== Metabolite changes in bone marrow-derived macrophages from lupus-model versus control mice ==

Macrophages were grown with M-CSF from the bone marrow of mice with lupus-like autoimmune disease and from control mice, then profiled by untargeted LC-MS in negative mode. The study links chronic autoimmune inflammation to trained immunity, a lasting boost in innate immune responses, and reports higher glycolytic metabolism in macrophages from primary autoimmune mice. The study protocol describes stimulation with immune complexes for the final six hours of culture.

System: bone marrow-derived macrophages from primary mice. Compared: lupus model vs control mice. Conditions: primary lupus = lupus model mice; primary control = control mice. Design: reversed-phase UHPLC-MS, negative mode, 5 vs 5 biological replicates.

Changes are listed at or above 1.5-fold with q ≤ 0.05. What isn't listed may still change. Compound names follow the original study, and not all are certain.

Of 111 compounds tested, 2 were higher and 2 lower in “primary lupus” than in “primary control”.

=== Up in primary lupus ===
Molecule,Fold,Consistent replicates
NADPH,6.8×,5/5
6-Phosphogluconic acid,3.3×,5/5

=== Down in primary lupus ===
Molecule,Fold,Consistent replicates
Glutathione disulfide,5×,4/4
GDP,1.9×,5/5

The changes listed point to the pentose phosphate pathway and redox balance. NADPH and 6-phosphogluconate are higher and glutathione disulfide is lower in lupus-model macrophages. NADPH is unstable during extraction, so its fold change should be read with some caution.